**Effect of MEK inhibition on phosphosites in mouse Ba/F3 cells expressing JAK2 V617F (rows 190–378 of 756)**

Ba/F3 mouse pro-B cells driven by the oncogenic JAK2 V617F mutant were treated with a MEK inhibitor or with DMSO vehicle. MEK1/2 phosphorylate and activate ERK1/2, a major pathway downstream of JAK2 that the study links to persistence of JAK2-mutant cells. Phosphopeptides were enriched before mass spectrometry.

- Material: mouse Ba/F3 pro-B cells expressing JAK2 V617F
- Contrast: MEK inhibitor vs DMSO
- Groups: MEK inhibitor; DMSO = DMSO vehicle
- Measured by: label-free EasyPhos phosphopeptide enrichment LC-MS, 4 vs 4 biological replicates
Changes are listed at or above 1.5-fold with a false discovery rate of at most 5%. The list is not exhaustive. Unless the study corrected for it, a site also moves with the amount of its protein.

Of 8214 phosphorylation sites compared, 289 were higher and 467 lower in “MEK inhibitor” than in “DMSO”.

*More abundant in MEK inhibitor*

| gene | residue | accession | protein name | fold change | same direction in |
| --- | --- | --- | --- | --- | --- |
| Hdgf | S132 | P51859 | Hepatoma-derived growth factor | 2.7-fold | 4/4 |
| Prkca | T638 | P20444 | Protein kinase C | 2.7-fold | 3/3 |
| Rnf113a2 | S329 | Q14B01 | Ring finger protein 113A2 | 2.7-fold | 4/4 |
| Cherp | S822 | Q8CGZ0 | Calcium homeostasis endoplasmic reticulum protein | 2.6-fold | 3/3 |
| Gm20390 | T94 | E9PZF0 | Nucleoside diphosphate kinase | 2.6-fold | 4/4 |
| Srrm2 | S222 | Q8BTI8 | Serine/arginine repetitive matrix protein 2 | 2.6-fold | 3/3 |
| Trappc14 | S517 | Q3UTZ3 | Trafficking protein particle complex subunit 14 | 2.5-fold | 4/4 |
| Larp1 | T842 | Q6ZQ58 | La-related protein 1 | 2.4-fold | 4/4 |
| Cad | S1406 | B2RQC6 | Multifunctional protein CAD | 2.4-fold | 4/4 |
| Srsf10 | S158 | Q9R0U0 | Serine/arginine-rich splicing factor 10 | 2.4-fold | 4/4 |
| Cdk12 | S324 | Q14AX6 | Cyclin-dependent kinase 12 | 2.4-fold | 3/3 |
| Cdk12 | S322 | Q14AX6 | Cyclin-dependent kinase 12 | 2.4-fold | 3/3 |
| Ssh2 | S36 | Q5SW75 | Protein phosphatase Slingshot homolog 2 | 2.4-fold | 4/4 |
| Brca1 | S183 and/or S185 and/or S186 | P48754 | Breast cancer type 1 susceptibility protein homolog | 2.3-fold | 4/4 |
| Srrm2 | S1878 | Q8BTI8 | Serine/arginine repetitive matrix protein 2 | 2.3-fold | 4/4 |
| Srrm2 | T1880 | Q8BTI8 | Serine/arginine repetitive matrix protein 2 | 2.3-fold | 4/4 |
| Snx1 | S117 | Q9WV80 | Sorting nexin-1 | 2.3-fold | 4/4 |
| Srsf10 | S160 | Q9R0U0 | Serine/arginine-rich splicing factor 10 | 2.3-fold | 4/4 |
| Srsf1 | S205 | Q6PDM2 | Serine/arginine-rich splicing factor 1 | 2.3-fold | 3/3 |
| Ppig | S411 | A2AR02 | Peptidyl-prolyl cis-trans isomerase G | 2.3-fold | 4/4 |
| Lmnb2 | S427 | P21619 | Lamin-B2 | 2.3-fold | 4/4 |
| Slc4a7 | S960 | Q8BTY2 | Anion exchange protein | 2.3-fold | 4/4 |
| Zc3hav1 | S324 | Q3UPF5 | Zinc finger CCCH-type antiviral protein 1 | 2.3-fold | 4/4 |
| Usp20 | S374 | Q8C6M1 | Ubiquitin carboxyl-terminal hydrolase 20 | 2.3-fold | 2/2 |
| Nav1 | S93 | Q8CH77 | Neuron navigator 1 | 2.2-fold | 4/4 |
| Bacc1 | S145 and/or S149 | Q9DCT6 | BPTF-associated chromatin complex component 1 | 2.2-fold | 3/3 |
| Maco1 | S331 | Q7TQE6 | Macoilin | 2.2-fold | 2/2 |
| Numb | S636 | Q9QZS3 | Protein numb homolog | 2.2-fold | 2/2 |
| Smarcc1 | S309 | P97496 | SWI/SNF complex subunit SMARCC1 | 2.2-fold | 4/4 |
| Dock11 | S797 | A2AF47 | Dedicator of cytokinesis protein 11 | 2.1-fold | 4/4 |
| Dpy19l1 | S46 | A6X919 | Protein C-mannosyl-transferase DPY19L1 | 2.1-fold | 3/3 |
| Hdgfl2 | S640 | Q3UMU9 | Hepatoma-derived growth factor-related protein 2 | 2.1-fold | 4/4 |
| Scaf11 | S843 | E9PZM7 | SR-related CTD-associated factor 11 | 2.1-fold | 4/4 |
| Map2k2 | S295 | Q63932 | Dual specificity mitogen-activated protein kinase kinase 2 | 2.1-fold | 3/3 |
| Prrc2c | S899 | Q3TLH4 | Protein PRRC2C | 2.1-fold | 4/4 |
| Mki67 | S1895 and/or T1896 | E9PVX6 | Proliferation marker protein Ki-67 | 2.1-fold | 4/4 |
| Ncaph | S83 | Q8C156 | Condensin complex subunit 2 | 2.1-fold | 3/3 |
| Atf7 | T101 | Q8R0S1 | Cyclic AMP-dependent transcription factor ATF-7 | 2.1-fold | 4/4 |
| Gbf1 | S1318 | Q6DFZ1 | Golgi-specific brefeldin A-resistance guanine nucleotide exchange factor 1 | 2.1-fold | 4/4 |
| Tra2a | S259 | Q6PFR5 | Transformer-2 protein homolog alpha | 2.1-fold | 3/3 |
| Cep350 | S2221 | E9Q309 | Centrosome-associated protein 350 | 2.1-fold | 4/4 |
| Srrm2 | S2073 | Q8BTI8 | Serine/arginine repetitive matrix protein 2 | 2-fold | 4/4 |
| Slc9a6 | S687 | A1L3P4 | Sodium/hydrogen exchanger 6 | 2-fold | 3/3 |
| Ppig | S413 | A2AR02 | Peptidyl-prolyl cis-trans isomerase G | 2-fold | 4/4 |
| Srsf5 | S224 | O35326 | Serine/arginine-rich splicing factor 5 | 2-fold | 4/4 |
| Hnrnpul2 | S166 | Q00PI9 | Heterogeneous nuclear ribonucleoprotein U-like protein 2 | 2-fold | 4/4 |
| Atf7 | S97 | Q8R0S1 | Cyclic AMP-dependent transcription factor ATF-7 | 2-fold | 4/4 |

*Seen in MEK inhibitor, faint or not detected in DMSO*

| gene name | residue | accession | description | replicates detected |
| --- | --- | --- | --- | --- |
| Usp36 | S18 | B1AQJ2 | Ubiquitin carboxyl-terminal hydrolase 36 | 4/4 |
| Fryl | T1960 | F8VQ05 | FRY like transcription coactivator | 4/4 |
| Srrt | S680 | Q99MR6 | Serrate RNA effector molecule homolog | 4/4 |
| Med26 | S232 | Q7TN02 | Mediator of RNA polymerase II transcription subunit 26 | 4/4 |
| Brd10 | S472 and/or S484 | H3BL88 | Bromodomain containing 10 | 4/4 |
| Cpsf3 | S659 | Q9QXK7 | Cleavage and polyadenylation specificity factor subunit 3 | 4/4 |
| Tbc1d4 | T649 | Q8BYJ6 | TBC1 domain family member 4 | 4/4 |
| Mcm7 | S674 | Q61881 | DNA replication licensing factor MCM7 | 4/4 |
| Ahdc1 | S1392 | Q6PAL7 | Transcription factor Gibbin | 4/4 |
| Stag2 | S1064 | O35638 | Cohesin subunit SA-2 | 4/4 |
| Stag2 | S1061 | O35638 | Cohesin subunit SA-2 | 4/4 |
| Otud7b | S467 | B2RUR8 | OTU domain-containing protein 7B | 4/4 |
| Kif5b | S945 | Q61768 | Kinesin-1 heavy chain | 4/4 |
| Epc1 | S534 | Q8C9X6 | Enhancer of polycomb homolog 1 | 4/4 |
| Akap6 | T182 and/or S189 | E9Q9K8 | A-kinase anchor protein 6 | 4/4 |
| Ptdss2 | S12 | Q9Z1X2 | Phosphatidylserine synthase 2 | 4/4 |
| Rptor | S722 | Q8K4Q0 | Regulatory-associated protein of mTOR | 4/4 |
| Pphln1 | S147 | Q8K2H1 | Periphilin-1 | 4/4 |
| Rfx7 | T448 | F8VPJ6 | DNA-binding protein RFX7 | 4/4 |
| Tardbp | S292 | Q921F2 | TAR DNA-binding protein 43 | 4/4 |
| Lpxn | S49 | Q99N69 | Leupaxin | 4/4 |
| Mgmt | S199 | P26187 | Methylated-DNA--protein-cysteine methyltransferase | 4/4 |
| Rps20 | T9 | P60867 | Small ribosomal subunit protein uS10 | 4/4 |
| Kif13b | S1390 | E9Q4K7 | Kinesin-like protein | 4/4 |
| Mcm9 | S885 | Q2KHI9 | DNA helicase MCM9 | 4/4 |
| Tmem87a | S472 | Q8BXN9 | Transmembrane protein 87A | 4/4 |
| Tmem87a | S475 | Q8BXN9 | Transmembrane protein 87A | 4/4 |
| Gdpgp1 | S47 | Q3TLS3 | GDP-D-glucose phosphorylase 1 | 4/4 |
| Khsrp | S194 | Q3U0V1 | Far upstream element-binding protein 2 | 4/4 |
| Sik3 | S551 | Q6P4S6 | Serine/threonine-protein kinase SIK3 | 4/4 |
| Otud5 | S165 | Q3U2S4 | OTU domain-containing protein 5 | 4/4 |
| Clspn | S941 | Q80YR7 | Claspin | 4/4 |
| Synrg | S809 | Q5SV85 | Synergin gamma | 4/4 |
| Synrg | S1079 | Q5SV85 | Synergin gamma | 4/4 |
| Sik2 | S358 | Q8CFH6 | Serine/threonine-protein kinase SIK2 | 4/4 |
| Vim | S325 | P20152 | Vimentin | 4/4 |
| Trim44 | S325 | Q9QXA7 | Tripartite motif-containing protein 44 | 4/4 |
| Sik3 | S674 | Q6P4S6 | Serine/threonine-protein kinase SIK3 | 4/4 |
| Shank3 | S1634 and/or S1636 and/or S1638 | Q4ACU6 | SH3 and multiple ankyrin repeat domains protein 3 | 4/4 |
| Srrm1 | S234 | Q52KI8 | Serine/arginine repetitive matrix protein 1 | 4/4 |
| Tbc1d5 | S561 | Q80XQ2 | TBC1 domain family member 5 | 4/4 |
| H2-D1 | S350 | P14426 | H-2 class I histocompatibility antigen, D-K alpha chain | 4/4 |
| Scaf11 | S841 | E9PZM7 | SR-related CTD-associated factor 11 | 4/4 |
| Atp13a3 | S163 and/or S166 | Q5XF89 | Polyamine-transporting ATPase 13A3 | 4/4 |
| Sipa1l3 | S1538 | G3X9J0 | Signal-induced proliferation-associated 1-like protein 3 | 4/4 |
| Zc3h13 | S1065 | E9Q784 | Zinc finger CCCH domain-containing protein 13 | 4/4 |
| Ccdc85c | S247 | E9Q6B2 | Coiled-coil domain-containing protein 85C | 4/4 |
| Cdc25b | S351 | P30306 | M-phase inducer phosphatase 2 | 4/4 |

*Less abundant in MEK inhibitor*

| gene name | site | accession | name | fold change | same direction in |
| --- | --- | --- | --- | --- | --- |
| Ampd2 | S45 | Q9DBT5 | AMP deaminase 2 | 3.9-fold | 2/2 |
| Sipa1l1 | S1387 | Q8C0T5 | Signal-induced proliferation-associated 1-like protein 1 | 3.9-fold | 4/4 |
| Enah | S144 | Q03173 | Protein enabled homolog | 3.9-fold | 2/2 |
| Rabl6 | S637 and/or S638 | Q5U3K5 | Rab-like protein 6 | 3.9-fold | 4/4 |
| Hist2h2aa1 | S123 | Q6GSS7 | Histone H2A type 2-A | 3.9-fold | 4/4 |
| Atf2 | S44 | P16951 | Cyclic AMP-dependent transcription factor ATF-2 | 3.9-fold | 4/4 |
| Ksr1 | S320 | Q61097 | Kinase suppressor of Ras 1 | 3.8-fold | 4/4 |
| Kif15 | T1144 | Q6P9L6 | Kinesin-like protein KIF15 | 3.8-fold | 3/3 |
| Baz1a | S1339 | O88379 | Bromodomain adjacent to zinc finger domain protein 1A | 3.8-fold | 3/3 |
| Eif2d | S238 | Q61211 | Eukaryotic translation initiation factor 2D | 3.7-fold | 2/2 |
| Prkar2b | S83 | P31324 | cAMP-dependent protein kinase type II-beta regulatory subunit | 3.7-fold | 4/4 |
| Brd9 | S565 | Q3UQU0 | Bromodomain-containing protein 9 | 3.6-fold | 4/4 |
| Cenpe | S2426 | Q6RT24 | Centromere-associated protein E | 3.6-fold | 4/4 |
| Dock10 | S1322 | Q8BZN6 | Dedicator of cytokinesis protein 10 | 3.5-fold | 3/3 |
| Svil | S220 | Q8K4L3 | Supervillin | 3.5-fold | 4/4 |
| Kri1 | S97 | Q8VDQ9 | Protein KRI1 homolog | 3.5-fold | 4/4 |
| Kri1 | S96 | Q8VDQ9 | Protein KRI1 homolog | 3.5-fold | 4/4 |
| Dock10 | S1318 | Q8BZN6 | Dedicator of cytokinesis protein 10 | 3.5-fold | 4/4 |
| Usp10 | S223 | P52479 | Ubiquitin carboxyl-terminal hydrolase 10 | 3.4-fold | 4/4 |
| Anp32b | S96 | Q9EST5 | Acidic leucine-rich nuclear phosphoprotein 32 family member B | 3.4-fold | 4/4 |
| Kri1 | S95 | Q8VDQ9 | Protein KRI1 homolog | 3.4-fold | 2/2 |
| Niban1 | S578 | Q3UW53 | Protein Niban 1 | 3.4-fold | 4/4 |
| Prkar2b | S85 | P31324 | cAMP-dependent protein kinase type II-beta regulatory subunit | 3.3-fold | 4/4 |
| Bud13 | S297 | Q8R149 | BUD13 homolog | 3.3-fold | 4/4 |
| Sipa1l1 | S1116 | Q8C0T5 | Signal-induced proliferation-associated 1-like protein 1 | 3.3-fold | 4/4 |
| Acin1 | S208 | Q9JIX8 | Apoptotic chromatin condensation inducer in the nucleus | 3.3-fold | 4/4 |
| Ppan | S238 | Q91YU8 | Suppressor of SWI4 1 homolog | 3.3-fold | 4/4 |
| Ppan | S240 | Q91YU8 | Suppressor of SWI4 1 homolog | 3.3-fold | 4/4 |
| Fsaf1 | S67 | Q8CIL4 | 40S small subunit processome assembly factor 1 | 3.3-fold | 4/4 |
| Epor | S421 | P14753 | Erythropoietin receptor | 3.2-fold | 3/3 |
| Atf7 | S44 | Q8R0S1 | Cyclic AMP-dependent transcription factor ATF-7 | 3.2-fold | 4/4 |
| Srgap2 | S994 | Q91Z67 | SLIT-ROBO Rho GTPase-activating protein 2 | 3.2-fold | 4/4 |
| Srgap2 | S990 | Q91Z67 | SLIT-ROBO Rho GTPase-activating protein 2 | 3.2-fold | 4/4 |
| Niban1 | S581 | Q3UW53 | Protein Niban 1 | 3.2-fold | 3/3 |
| Kri1 | S99 | Q8VDQ9 | Protein KRI1 homolog | 3.2-fold | 2/2 |
| Snx2 | S97 | Q9CWK8 | Sorting nexin-2 | 3.2-fold | 4/4 |
| Acin1 | S710 | Q9JIX8 | Apoptotic chromatin condensation inducer in the nucleus | 3.2-fold | 4/4 |
| Atn1 | S731 | O35126 | Atrophin-1 | 3.2-fold | 3/3 |
| Gtse1 | S720 | Q8R080 | G2 and S phase-expressed protein 1 | 3.1-fold | 4/4 |
| Rhbdf2 | S60 | Q80WQ6 | Inactive rhomboid protein 2 | 3.1-fold | 4/4 |
| Inpp5d | S246 | Q9ES52 | Phosphatidylinositol 3,4,5-trisphosphate 5-phosphatase 1 | 3.1-fold | 4/4 |
| Kat7 | S52 | Q5SVQ0 | Histone acetyltransferase KAT7 | 3.1-fold | 4/4 |
| Irf2bp2 | T375 | E9Q1P8 | Interferon regulatory factor 2-binding protein 2 | 3-fold | 2/2 |
| Rprd1b | S164 | Q9CSU0 | Regulation of nuclear pre-mRNA domain-containing protein 1B | 3-fold | 4/4 |
| Atxn2l | S494 | Q7TQH0 | Ataxin-2-like protein | 3-fold | 2/2 |
| Nufip1 | S394 | Q9QXX8 | FMR1-interacting protein NUFIP1 | 3-fold | 4/4 |
| Hps5 | S534 | P59438 | BLOC-2 complex member HPS5 | 3-fold | 4/4 |

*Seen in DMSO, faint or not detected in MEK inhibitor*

| gene | residue | accession | description | replicates detected |
| --- | --- | --- | --- | --- |
| Sh3kbp1 | S631 | Q8R550 | SH3 domain-containing kinase-binding protein 1 | 4/4 |
| Map1a | S1648 | Q9QYR6 | Microtubule-associated protein 1A | 4/4 |
| Kif1a | S411 | P33173 | Kinesin-like protein | 4/4 |
| Klf6 | S151 | O08584 | Krueppel-like factor 6 | 4/4 |
| Klf6 | S150 | O08584 | Krueppel-like factor 6 | 4/4 |
| Bclaf1 | T190 | Q8K019 | Bcl-2-associated transcription factor 1 | 4/4 |
| Bclaf1 | S183 | Q8K019 | Bcl-2-associated transcription factor 1 | 4/4 |
| Hemgn | S103 | Q9ERZ0 | Hemogen | 4/4 |
| Arhgap27 | S614 | A2AB59 | Rho GTPase-activating protein 27 | 4/4 |
| Rb1 | S605 | P13405 | Retinoblastoma-associated protein | 4/4 |
| Eif4ebp2 | T70 | P70445 | Eukaryotic translation initiation factor 4E-binding protein 2 | 4/4 |
| Ccm2 | S248 | Q8K2Y9 | Cerebral cavernous malformations protein 2 homolog | 4/4 |
| Ncoa7 | S211 and/or S214 | Q6DFV7 | Nuclear receptor coactivator 7 | 4/4 |
| Tmem131 | S1338 | O70472 | Transmembrane protein 131 | 4/4 |
| Tmem131 | S1341 | O70472 | Transmembrane protein 131 | 4/4 |
| Samsn1 | S297 and/or S301 | P57725 | SAM domain-containing protein SAMSN-1 | 4/4 |
| Rsl1d1 | S408 | Q8BVY0 | Ribosomal L1 domain-containing protein 1 | 4/4 |
| Paat | S423 | Q9D2Q3 | ATPase PAAT | 4/4 |
| Pitpnc1 | S273 | Q8K4R4 | Cytoplasmic phosphatidylinositol transfer protein 1 | 4/4 |
| Tcf20 | S1363 | Q9EPQ8 | Transcription factor 20 | 4/4 |
| Dennd1b | T558 | Q3U1T9 | DENN domain-containing protein 1B | 4/4 |
| Dennd1b | S560 | Q3U1T9 | DENN domain-containing protein 1B | 4/4 |
| Znf652 | S196 | Q5DU09 | Zinc finger protein 652 | 4/4 |
| Rybp | S123 | Q8CCI5 | RING1 and YY1-binding protein | 4/4 |
| Safb | S372 | D3YXK2 | Scaffold attachment factor B1 | 4/4 |
| Setd6 | S22 | Q9CWY3 | N-lysine methyltransferase SETD6 | 4/4 |
| Polr2a | Y1867 | P08775 | DNA-directed RNA polymerase II subunit RPB1 | 4/4 |
| Abl1 | S909 | P00520 | Tyrosine-protein kinase ABL1 | 4/4 |
| Itpkb | S42 and/or S48 | B2RXC2 | Kinase | 4/4 |
| 2310022A10Rik | S141 | G5E8E3 | Uncharacterized protein C19orf47 homolog | 4/4 |
| Usp20 | T378 | Q8C6M1 | Ubiquitin carboxyl-terminal hydrolase 20 | 4/4 |
| Zfyve16 | S310 | Q80U44 | Zinc finger FYVE domain-containing protein 16 | 4/4 |
| Rad23b | T155 | P54728 | UV excision repair protein RAD23 homolog B | 4/4 |
| Cndp2 | S370 | Q9D1A2 | Cytosolic non-specific dipeptidase | 4/4 |
| Dync1i2 | S91 | O88487 | Cytoplasmic dynein 1 intermediate chain 2 | 4/4 |
| Dmxl2 | S1399 | Q8BPN8 | DmX-like protein 2 | 4/4 |
| Bysl | T163 | O54825 | Bystin | 4/4 |
| Slc9a1 | S730 and/or S733 | Q61165 | Sodium/hydrogen exchanger 1 | 4/4 |
| Ppp1r2 | S23 | Q9DCL8 | Protein phosphatase inhibitor 2 | 4/4 |
| Slc12a6 | S1029 | Q924N4 | Solute carrier family 12 member 6 | 4/4 |
| Mki67 | S1152 | E9PVX6 | Proliferation marker protein Ki-67 | 4/4 |
| Ankrd11 | S838 | E9Q4F7 | Ankyrin repeat domain-containing protein 11 | 4/4 |
| Dbnl | S280 | Q62418 | Drebrin-like protein | 4/4 |
| Kif4 | S1136 | P33174 | Chromosome-associated kinesin KIF4 | 4/4 |
| Speg | S2004 | Q62407 | Striated muscle-specific serine/threonine-protein kinase | 4/4 |
| Myg1 | S280 | Q9JK81 | MYG1 exonuclease | 4/4 |
| Serbp1 | S152 | Q9CY58 | SERPINE1 mRNA-binding protein 1 | 4/4 |